Chloroplast oxygen-evolving complex/thylakoid lumenal 25.6kDa protein (LOC100281199), Zea mays

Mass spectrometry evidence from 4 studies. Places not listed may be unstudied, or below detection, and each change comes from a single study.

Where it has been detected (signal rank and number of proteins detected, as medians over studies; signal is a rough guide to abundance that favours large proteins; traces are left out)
  leaf (Zea mays with Bipolaris maydis) — rank 62 of 680 (1 study)
  leaf — rank 470 of 1500 (2 studies, 100 to 830)

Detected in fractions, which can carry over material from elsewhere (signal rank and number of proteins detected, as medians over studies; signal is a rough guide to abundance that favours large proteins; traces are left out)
  leaf, depleted of abundant proteins — rank 140 of 2100 (1 study)

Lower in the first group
  leaves of popcorn inbred line P2 (high nitrogen use efficiency) at V6 stage | low nitrogen (10% N) vs high nitrogen (100% N) | 2.2-fold (n=3)